Title: Proteins co-purifying with GFP-tagged Ama1 from Saccharomyces cerevisiae cells arrested at meiotic metaphase I

Ama1 is a meiosis-specific activator of the anaphase-promoting complex (APC/C), the ubiquitin ligase that drives exit from meiosis in budding yeast. Diploid SK1 cells carrying GFP-tagged Ama1 were held at metaphase I by depleting Cdc20 and harvested 8 h into sporulation. Proteins were captured with anti-GFP nanobodies and compared with captures of GFP-tagged separase (Esp1), used as a negative control. The C-terminal tag keeps Ama1 from docking onto the APC/C, so this capture reports partners that associate with Ama1 independently of the complex.

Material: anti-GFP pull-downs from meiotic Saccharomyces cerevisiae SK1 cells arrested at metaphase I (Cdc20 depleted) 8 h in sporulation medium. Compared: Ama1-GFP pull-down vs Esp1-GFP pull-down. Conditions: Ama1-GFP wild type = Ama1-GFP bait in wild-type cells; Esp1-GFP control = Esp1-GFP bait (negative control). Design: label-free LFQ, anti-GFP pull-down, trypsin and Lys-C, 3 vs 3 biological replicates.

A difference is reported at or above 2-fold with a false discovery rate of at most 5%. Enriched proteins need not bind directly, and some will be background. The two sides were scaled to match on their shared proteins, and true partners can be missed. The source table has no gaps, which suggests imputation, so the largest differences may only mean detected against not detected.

Of 1217 proteins compared, 9 were enriched.

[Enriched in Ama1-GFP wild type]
symbol,protein id,protein name,fold,replicates agreeing
AMA1,P50082,Meiosis-specific APC/C activator protein AMA1,27000×,3/3
HSL1,P34244,Probable serine/threonine-protein kinase HSL1,270×,3/3
ACM1,Q08981,APC/C-CDH1 modulator 1,44×,3/3
STE23,Q06010,A-factor-processing enzyme,32×,3/3
SOK2,P53438,Protein SOK2,24×,3/3
CLB1,P24868,G2/mitotic-specific cyclin-1,12×,3/3
SET1,P38827,"Histone-lysine N-methyltransferase, H3 lysine-4 specific",4.6×,3/3
CDC28,P00546,Cyclin-dependent kinase 1,3×,3/3
NAP1,P25293,Nucleosome assembly protein,2.7×,3/3

The B-type cyclin Clb1 and its kinase Cdk1 (Cdc28) co-purify with Ama1, consistent with a cyclin–CDK complex that binds and restrains Ama1 at meiosis I. Acm1, a known inhibitor of the related activator Cdh1, and the kinase Hsl1, a known APC/C substrate, are also strongly enriched. APC/C subunits are not among the enriched proteins, as expected for this tagged form of Ama1.